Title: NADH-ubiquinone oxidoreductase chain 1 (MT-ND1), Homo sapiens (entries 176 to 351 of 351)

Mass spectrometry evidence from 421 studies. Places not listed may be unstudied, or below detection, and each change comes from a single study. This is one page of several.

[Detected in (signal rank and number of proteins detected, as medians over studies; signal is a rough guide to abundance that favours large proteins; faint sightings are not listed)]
  white matter — rank 3700 of 6900 (1 study)
  Jurkat cells — rank 4200 of 8400 (3 studies, 3500 to 5600)
  peripheral blood leukemia cells — rank 3400 of 5600 (3 studies, 3000 to 3800)
  liver metastasis — rank 3800 of 7000 (1 study)
  cerebral cortex — rank 3400 of 5600 (3 studies, 1100 to 4300)
  adrenal gland — rank 3800 of 6900 (2 studies, 2800 to 4900)
  OCI-AML3 cells — rank 3000 of 4300 (1 study)
  K562 cells — rank 3600 of 5900 (7 studies, 1900 to 3700)
  LP-1 cells — rank 4200 of 8100 (1 study)
  prostate cancer cells — rank 4300 of 8400 (2 studies, 4100 to 4400)
  myotubes — rank 3300 of 4800 (1 study)
  Huh7 cells — rank 4100 of 7800 (4 studies, 3600 to 6700)
  colon mucosa — rank 3300 of 4900 (1 study)
  MDA-MB-231 cells — rank 3800 of 6600 (4 studies, 2100 to 4000)
  glioma stem cells — rank 4000 of 7000 (1 study)
  microglia — rank 4000 of 7200 (1 study)
  bladder cancer cell lines — rank 3300 of 4900 (1 study)
  HCT-15 cells — rank 3500 of 5400 (1 study)
  cultured cancer cells — rank 4400 of 8300 (1 study)
  medulloblastoma — rank 4200 of 7700 (2 studies, 3100 to 5400)
  HMy2.C1R cells — rank 4300 of 7700 (1 study)
  proximal tubular epithelial cells — rank 3900 of 6400 (1 study)
  iPSC-derived dopaminergic neurons — rank 4500 of 8800 (1 study)
  MDA-MB-468 cells — rank 4000 of 6700 (1 study)
  A549 cells (Homo sapiens with Human adenovirus C serotype 5) — rank 3700 of 5600 (1 study)
  OV81.2 cells — rank 4100 of 7200 (1 study)
  NCI-H2030 cells — rank 3900 of 6500 (2 studies, 2600 to 5300)
  SW1463 cells — rank 4600 of 8600 (1 study)
  dermal microvascular endothelial cells — rank 4000 of 6500 (1 study)
  iPSC-derived cardiac cells — rank 4200 of 6800 (1 study)
  H1299 cells — rank 4400 of 7500 (2 studies, 3800 to 4900)
  prostate cancer organoids — rank 4200 of 7100 (1 study)
  LS1034 cells — rank 4500 of 7900 (1 study)
  urothelial cells — rank 4400 of 7500 (1 study)
  A549 cells (Homo sapiens with Simian adenovirus Y25 with Severe acute respiratory syndrome coronavirus 2) — rank 4100 of 6400 (1 study)
  urothelial cells (Homo sapiens with BK polyomavirus) — rank 4400 of 7500 (1 study)
  Ramos cells — rank 4200 of 6700 (2 studies, 4100 to 4300)
  HAP1 cells — rank 4400 of 7100 (5 studies, 2300 to 5400)
  A431 cells — rank 4600 of 8000 (2 studies, 4100 to 5200)
  gastric cancer cell lines — rank 4500 of 7500 (1 study)
  HEK293 Flp-In cells — rank 4800 of 8400 (1 study)
  SaOS-2 cells — rank 4400 of 7000 (1 study)
  AsPC-1 cells — rank 4300 of 6700 (1 study)
  PSN1 cells — rank 5000 of 8900 (1 study)
  cerebral organoids — rank 4500 of 7200 (2 studies, 4300 to 4700)
  exocrine pancreas parenchyma — rank 4100 of 5900 (1 study)
  OVCAR-8 cells — rank 4200 of 6000 (1 study)
  KM12 cells — rank 4400 of 6700 (1 study)
  cholangiocytes — rank 4700 of 7500 (1 study)
  SKOV3-IP1 cells — rank 4400 of 6300 (1 study)
  metastatic pancreatic ductal adenocarcinoma tumor — rank 4600 of 7000 (1 study)
  WM239A cells — rank 4700 of 7200 (1 study)
  D283 Med cells — rank 5500 of 9600 (1 study)
  OPM-2 cells — rank 5100 of 8100 (1 study)
  MCF7 and T47D cells — rank 4900 of 7400 (1 study)
  JJN-3 cells — rank 5200 of 8400 (1 study)
  renal proximal tubular epithelial cells — rank 4900 of 7500 (1 study)
  renal proximal tubular epithelial cells (Homo sapiens with BK polyomavirus) — rank 4900 of 7500 (1 study)
  iPSC-derived neuronal cells — rank 5000 of 7600 (1 study)
  NCI-H929 cells — rank 5300 of 8500 (1 study)
  NCI-H1975 cells — rank 5100 of 7900 (1 study)
  placenta barrier model — rank 4800 of 7000 (1 study)
  cultured breast cell line — rank 4900 of 6900 (1 study)
  U937 cells — rank 5000 of 7300 (1 study)
  iPSC-derived neural cells — rank 5400 of 8300 (1 study)
  Ewing sarcoma cells — rank 5100 of 7300 (1 study)
  SU.86.86 cells — rank 5300 of 7900 (1 study)
  medulloblastoma tumor — rank 5500 of 8300 (1 study)
  mobilized peripheral blood CD34+ cells — rank 5500 of 8300 (1 study)
  trophectoderm-like cells — rank 5700 of 8600 (1 study)
  prefrontal cortex — rank 5700 of 8500 (1 study)

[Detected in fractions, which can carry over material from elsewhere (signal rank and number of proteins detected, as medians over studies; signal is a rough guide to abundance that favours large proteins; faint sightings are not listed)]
  HEK293T cells, mitochondria — rank 360 of 2800 (3 studies, 250 to 540)
  SK-N-AS cells, plasma membrane — rank 500 of 4400 (1 study)
  AMO-1 cells, cell surface — rank 500 of 3400 (1 study)
  SK-N-BE(2)-C cells, plasma membrane — rank 730 of 4900 (1 study)
  HCT116 cells, mitochondria — rank 600 of 2700 (1 study)
  P493-6 cells, membranes — rank 630 of 2700 (1 study)
  MM.1S cells, cell surface — rank 670 of 2900 (1 study)
  MOLM-13 cells, mitochondria — rank 590 of 2100 (1 study)
  angular gyrus, Sarkosyl-soluble fraction — rank 860 of 4000 (1 study)
  IMR-90 cells, insoluble fraction — rank 1200 of 7300 (1 study)
  brain white matter, myelin — rank 970 of 4600 (1 study)
  induced pluripotent stem cells, mitochondria-enriched membranes — rank 860 of 3300 (1 study)
  NLF cells, plasma membrane — rank 1000 of 4300 (1 study)
  U2OS cells, mitochondrial membranes — rank 1000 of 3600 (1 study)
  angular gyrus, sarkosyl-insoluble fraction — rank 1600 of 7500 (1 study)
  neuroblastoma xenograft, plasma membrane — rank 1300 of 4200 (1 study)

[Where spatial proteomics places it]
  mitochondrion — NCI-H1568 cells, NCI-H1975 cells, NCI-H2009 cells, NCI-H727 cells, MRC-5 cells, HEK293 cells, A549 cells
  mitochondrial membrane — HCC827 cells, NCI-H322 cells

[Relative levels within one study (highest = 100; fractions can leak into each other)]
  SK-BR-3 cells 100, LCC2 cells 79, HCC1187 cells 54, HCC1569 cells 51, down to HCC1937 cells 35
  hepatocytes 100, hepatic stellate cells 26, Kupffer cells 25, liver sinusoidal endothelial cells 24
  KYSE-270 cells 100, SU.86.86 cells 26, COR-L24 cells 21, TT cells 17
  adipocytes 100, stromal vascular fraction 29, white adipose tissue 22
  HepG2 cells 100, PLC/PRF/5 cells 63, HuH-1 cells 50, Huh7 cells 42, down to SNU-387 cells 12
  fractions of MDA-MB-231 cells: large extracellular vesicles 100, motile vesicles 29, blebbisomes 22, small extracellular vesicles 2

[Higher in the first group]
  human bone marrow-derived mesenchymal stromal cells expanded in culture; adipogenic differentiation (14 days) vs undifferentiated: 3.7× (n=5)
  adipocytes differentiated in culture from stromal vascular fraction cells of human subcutaneous adipose tissue; rosiglitazone vs solvent control: 2.8× (n=7)
  human GSC456 glioblastoma stem cells; YRDC knockdown vs control knockdown, both in high threonine medium: 1.5× (n=4)
  human HCCLM3 hepatocellular carcinoma cells; TGFB1 (10 ng/mL, 48 h) vs untreated: 1.8× (n=3)
  human HEK293 cells; alternative oxidase expression vs none, in COX6B1 knockout cells: 3× (n=3, technical repeats)
  human HEK293 cells; AOX expression in COX6B1 knockout vs COX6B1 knockout: 2.4× (n=3)
  human embryonic stem cell-derived skeletal muscle myotubes (GENEA016 line) differentiated in culture; testosterone, follistatin and myokine cocktail combined vs untreated: 1.7× (n=3)
  human HMC3 microglial cells; narciclasine (24 h) vs DMSO: 1.6× (n=3)
  human HMC3 microglial cells; Torin2 (24 h) vs DMSO: 2× (n=3)
  NP-40-insoluble fraction of human IMR90 lung fibroblasts; replicative senescent vs proliferative, both ATP-supplemented: 1.9× (n=4)
  H9 human embryonic stem cells differentiating into induced neurons by NGN2 induction; day 1 vs day 0 of neuronal differentiation: 2.5× (n=2)
  H9 human embryonic stem cells differentiating into induced neurons by NGN2 induction; day 2 vs day 0 of neuronal differentiation: 3.8× (n=2)
  H9 human embryonic stem cells differentiating into induced neurons by NGN2 induction; day 4 vs day 0 of neuronal differentiation: 4.5× (n=2)
  H9 human embryonic stem cells differentiating into induced neurons by NGN2 induction; day 6 vs day 0 of neuronal differentiation: 5.4× (n=2); this study has 5 more such comparisons
  human iPSC-derived cells carrying doxycycline-inducible NGN2, cultured feeder-free; day 7 of neuronal induction vs undifferentiated iPSCs: 2.3× (n=3)
  human iPSC-derived cells carrying doxycycline-inducible NGN2, cultured feeder-free; day 14 of neuronal induction vs undifferentiated iPSCs: 2.9× (n=3)
  human iPSC-derived cardiomyocytes; day 60 vs day 5 of maturation, wild type: 190× (n=3)
  human KOLF2.1J iPSCs differentiated into neurons in culture; day 14 of neuronal differentiation vs undifferentiated iPSCs: 2.9× (n=5)
  human KOLF2.1J iPSCs differentiated into neurons in culture; day 21 of neuronal differentiation vs undifferentiated iPSCs: 1.6× (n=5)
  human KOLF2.1J iPSCs differentiated into neurons in culture; day 28 of neuronal differentiation vs undifferentiated iPSCs: 5.3× (n=5)
  human K562 cells with SNORD127 gene inactivated; PMA vs untreated, in SNORD127-inactivated cells: 2× (n=3)
  human K562 cells with SNORD91A gene inactivated; PMA vs untreated, in SNORD91A-inactivated cells: 1.6× (n=4)
  human K562 chronic myeloid leukemia cells and their imatinib-resistant derivative ImR; imatinib-resistant ImR vs parental K562, both drug-free: 1.9× (n=4)
  mitochondria isolated from human MCF-7 cells; ruxolitinib vs untreated, both in hypoxia (1% O2): 1.7×
  human MDA-MB-231 breast cancer cells; palbociclib (7 days) vs DMSO, in serum-containing medium: 1.4× (n=2)
  human MDA-MB-231 breast cancer cells; palbociclib (7 days) vs DMSO, serum-free medium for the last 24 h: 1.3× (n=3)
  human MDA-MB-231 breast cancer cells; WEHI-092 (6 h) vs DMSO: 2× (n=5)
  vastus lateralis skeletal muscle of adult men; long-term endurance training vs untrained, in men: 1.5× (n=9)
  human SK-N-BE2 neuroblastoma cells expressing Cas9; MPP8 knockout vs non-targeting control: quantified only in MPP8 knockout (n=3)
  human SW1222 colorectal cancer cells; hypoxia vs normoxia, both at pH 7.4: 2.6× (n=3)
  human WaGa Merkel cell carcinoma cells; TA shRNA knockdown vs wild type (10 days): 1.7× (n=3)

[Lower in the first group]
  human A549 lung adenocarcinoma cells expressing ACE2 and H2B-mRFP, infected with SARS-CoV-2; MDM2 knockout vs non-targeting control, both infected with SARS-CoV-2: 1.7× (n=4)
  human A549 cells; influenza A virus infection (18 h) vs mock: 1.9× (n=3)
  differentiated polarized monolayers of human ARPE-19 cells; LPS (24 h) vs untreated: 1.3× (n=3)
  human neural stem cells differentiated in culture for 14 days vs human neural stem cells in culture; 14 days of differentiation (PBS) vs undifferentiated: 1.6× (n=3)
  human HEK293 cells; COX6B1 knockout vs wild type: 3.8× (n=3)
  human HEK293 cells; ATP5F1B knockout vs wild type: 4.9× (n=3)
  human HEK293 cells; SDHA knockout vs control: 2.5× (n=3)
  human HEK293T cells; NDUFB10 knockout vs wild type: 1.5× (n=3)
  human HEK293T cells; NDUFS2 knockout vs wild type: quantified only in wild type (n=3)
  human HEK293T cells; TIMMDC1 knockout vs wild type: quantified only in wild type (n=3)
  human HT-1080 fibrosarcoma cells; elesclomol with CuCl2 vs vehicle (DMSO): 1.4× (n=3)
  human HT-29 colorectal adenocarcinoma cells; 25 µM mitragynine (24 h) vs DMSO vehicle: 1.9× (n=5)
  human HT-29 colorectal adenocarcinoma cells; 50 µM mitragynine (24 h) vs DMSO vehicle: 1.6× (n=5)
  human Ff-I01 iPSCs differentiated into hepatocyte-like cells in 2D culture; day 11 of differentiation vs day 0 iPSCs: 1.8× (n=3)
  human Ff-I01 iPSCs differentiated into hepatocyte-like cells in 2D culture; day 17 of differentiation vs day 0 iPSCs: 6.6× (n=2)
  human Ff-I01 iPSCs differentiated into hepatocyte-like cells in 2D culture; day 21 of differentiation vs day 0 iPSCs: 11× (n=3)
  liver tissue from patients with hepatocellular carcinoma; hepatocellular carcinoma tumor vs adjacent non-tumor tissue: 2.6× (n=124)
  membrane proteins from human lung adenocarcinoma cell lines; CL1-5 cell line vs CL1-0 cell line: 1.6× (n=3)
  mitochondria isolated from COX4I1-knockout human MOLM-13 leukemia cells; wild-type COX4I1 cDNA vs empty vector: 1.4× (n=3)
  human pancreatic ductal adenocarcinoma cells; sotorasib (3 days) vs DMSO: 1.8× (n=3)
  human pancreatic ductal adenocarcinoma cells; JWJ-01-306 (3 days) vs DMSO: 1.5× (n=3)
  human pancreatic ductal adenocarcinoma cells; sotorasib (5 days) vs DMSO: 1.6× (n=3)
  human pancreatic ductal adenocarcinoma cells; JWJ-01-306 (5 days) vs DMSO: 1.5× (n=3)
  in vitro differentiated human SGBS adipocytes; 10 µM TBBPA vs DMSO (4 days): 1.6× (n=4)
  in vitro differentiated human SGBS adipocytes; 10 µM TBBPS vs DMSO (4 days): 1.6× (n=4)
  human SKOV3-IP1 ovarian cancer cells; 500 nM decitabine vs untreated: 3.3× (n=3)
  post-mortem middle temporal lobe grey matter from human donors; early-onset Alzheimer's disease vs age-matched cognitively unimpaired younger controls: 1.6× (n=11)
  human U251 glioblastoma cells under continuous temozolomide treatment; temozolomide for 21 days vs untreated: 2.1× (n=5)

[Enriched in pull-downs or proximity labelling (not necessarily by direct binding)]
  anti-FLAG pull-downs from human cultured cells; TMEM126A-Flag pull-down vs wild-type control, digitonin: quantified only in TMEM126A-Flag Dig (n=3)
  streptavidin pull-downs of mitochondrial fractions from human cultured cells expressing TurboID (BF) fusions; NDUFA9 pull-down vs mitochondrial-targeted control, empty vector, DMSO: 2.1× (n=3)
  anti-FLAG pull-downs from human HaCaT keratinocytes expressing FLAG-tagged dengue virus envelope protein; wild-type envelope pull-down vs control pull-down: quantified only in HaCaT WT E (n=3)
  anti-FLAG pull-downs from human HaCaT keratinocytes expressing FLAG-tagged dengue virus envelope protein; E273T envelope pull-down vs control pull-down: quantified only in HaCaT E273T (n=3)
  anti-FLAG pull-downs from human Huh7 cells expressing FLAG-tagged dengue virus envelope protein; wild-type envelope pull-down vs control pull-down: quantified only in Huh7 WT E (n=3)
  anti-FLAG pull-downs from human Huh7 cells expressing FLAG-tagged dengue virus envelope protein; E273T envelope pull-down vs control pull-down: quantified only in Huh7 E273T (n=3)
  biotin-azide Neutravidin pull-downs of photo-crosslinked probe-labelled proteins from human SJSA-1 cells; OP-1 probe (10 µM) vs null probe (20 µM): quantified only in OP-1 probe (n=4)
  biotin-azide Neutravidin pull-downs of photo-crosslinked probe-labelled proteins from human SJSA-1 cells; PP-2 probe (5 µM) vs null probe (20 µM): quantified only in PP-2 probe (n=4)
  anti-GFP pull-downs from human U2OS cells; GFP-FAM134B pull-down vs GFP alone: quantified only in FAM134B DMSO (n=3)
  anti-Cav-1 pull-downs from human XG-21 myeloma cells vs anti-IgG isotype control pull-downs from human XG-21 myeloma cells; Cav-1 pull-down vs IgG isotype control pull-down: quantified only in Cav-1 IP (n=5)

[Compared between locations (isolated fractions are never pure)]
  Homo sapiens; primary adipocytes vs stromal vascular fraction: 3.1× higher (n=7)
  extracellular vesicles isolated by density gradient from postmortem brain tissue of individuals with Alzheimer's disease; density fraction 7 (mitochondria-enriched EVs) vs fraction 4 (endo-lysosomal-enriched EVs): 13× higher (n=8)
  extracellular vesicles isolated by density gradient from postmortem brain tissue of individuals with Alzheimer's disease; density fraction 8 vs fraction 1: 22× higher (n=5)
  Homo sapiens CD4+ T cells; membrane/organelle fraction vs cytosol, resting cells: 12× higher (n=3)
  Homo sapiens; HCT116 vs HCT15 cells, both with BSA vehicle: 1.5× higher (n=6)
  Homo sapiens; hepatic stellate cells vs hepatocytes: 3.7× lower (n=3)
  Homo sapiens; HepG2 cells vs PH5CH hepatocytes: 3.5× higher (n=3)
  Homo sapiens; HUVECs vs iPSCs: 2.1× higher (n=3)
  Homo sapiens; liver sinusoidal endothelial cells vs hepatocytes: 4.3× lower (n=3)
  extracellular vesicles from human MDA-MB-231 breast cancer cells; MoVes vs small EVs: 14× higher (n=3)
  Homo sapiens skeletal muscle; type II vs type I fibers, before training: 1.6× higher (n=12)